# TG 56:0

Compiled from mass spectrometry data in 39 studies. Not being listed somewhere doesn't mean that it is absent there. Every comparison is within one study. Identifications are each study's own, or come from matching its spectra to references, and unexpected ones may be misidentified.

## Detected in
• blood serum (Homo sapiens) [5 studies]
• blood plasma (Homo sapiens) [5 studies]
• liver (Mus musculus) [3 studies]
• sciatic nerve (Mus musculus) [2 studies]
• basal ganglia (Mus musculus) [2 studies]
• cerebellum (Mus musculus) [2 studies]
• cerebral cortex (Mus musculus) [2 studies]
• hippocampus (Mus musculus) [2 studies]
• hypothalamus (Mus musculus) [2 studies]
• medulla (Mus musculus) [2 studies]
• midbrain (Mus musculus) [2 studies]
• olfactory bulb (Mus musculus) [2 studies]
• pons (Mus musculus) [2 studies]
• thalamus (Mus musculus) [2 studies]
• blood plasma (Rattus norvegicus) [2 studies]
• eggs (Aedes albopictus) [1 study]
• fruit (Fragaria x ananassa) [1 study]
• Huh-7 Lok cells (Homo sapiens) [1 study]
• subcutaneous adipose tissue (Homo sapiens) [1 study]
• pancreatic cyst fluid (Homo sapiens) [1 study]
• skeletal muscle (Homo sapiens) [1 study]
• muscle (Homo sapiens) [1 study]
• BT-549 cells (Homo sapiens) [1 study]
• prostate (Homo sapiens) [1 study]
• 22Rv1 cells (Homo sapiens) [1 study]
• HCT116 cells (Homo sapiens) [1 study]
• HEK293T cells (Homo sapiens) [1 study]
• Hep3B cells (Homo sapiens) [1 study]
• A549 cells (Homo sapiens) [1 study]
• leaf (Lactuca sativa) [1 study]
• dorsal root ganglion (Mus musculus) [1 study]
• blood plasma (Mus musculus) [1 study]
• retina (Mus musculus) [1 study]
• kidney (Mus musculus) [1 study]
• heart (Mus musculus) [1 study]
• MC38 tumor (Mus musculus) [1 study]
• visceral adipose tissue (Mus musculus) [1 study]
• leaf (Ocimum basilicum) [1 study]
• supraspinatus muscle (Rattus norvegicus) [1 study]
• distal colon (Rattus norvegicus) [1 study]
• colon (Rattus norvegicus) [1 study]
• intestinal neoplasm (Rattus norvegicus) [1 study]
• blood serum (Rattus norvegicus) [1 study]
• fruit (Solanum lycopersicum) [1 study]

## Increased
• 2 h vs 0 h after a control-fat meal, in blood plasma of healthy adult volunteers: 2.5-fold (n=20)
• 4 h vs 0 h after a control-fat meal, in blood plasma of healthy adult volunteers: 2-fold (n=20)
• 2 h vs 0 h after a gamma-linolenic acid (borage oil) meal, in blood plasma of healthy adult volunteers: 2.4-fold (n=22)
• 4 h vs 0 h after a gamma-linolenic acid (borage oil) meal, in blood plasma of healthy adult volunteers: 1.9-fold (n=22)
• after meal vs before meal, control low-fat diet, in blood plasma of rats fed a low-fat control diet: 2.3-fold (n=10)
• high-fat diet vs low-fat control diet, before meal, in blood plasma of rats fed a high-fat diet vs blood plasma of rats fed a low-fat control diet: 3.2-fold (n=10)
• high-fat diet vs low-fat control diet, after meal, in blood plasma of rats fed a high-fat diet vs blood plasma of rats fed a low-fat control diet: 1.7-fold (n=10)
• outer layer of 3D spheroid vs 2D monolayer, in human HCT 116 colon carcinoma cells: 3.8-fold (n=4)
• prostate cancer vs adjacent benign tissue, in prostate tissue from prostate cancer patients: 2-fold (n=48)
• db/db diabetic vs db/m control, in sciatic nerve of mice: 2.1-fold (n=10)
• 60 days after rotator cuff tear vs before tear, in left supraspinatus muscle of rats: 11-fold (n=5)

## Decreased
• 6 months vs baseline on the Ornish diet, in plasma of obese postmenopausal breast cancer survivors on the Ornish diet weight-loss program: 1.8-fold (n=10)
• eleostearic acid (25 µM, 8 h) vs vehicle, both with non-targeting siRNA, in human BT-549 breast cancer cells: 1.8-fold (n=3)
• fish oil vs no fish oil, both with AOM, in colon of rats: 2.6-fold (n=3)
• oleic acid (24 h) vs basal medium, in wild-type PNPLA3 cells, in human Hep3B cells expressing wild-type PNPLA3: 2.5-fold (n=12)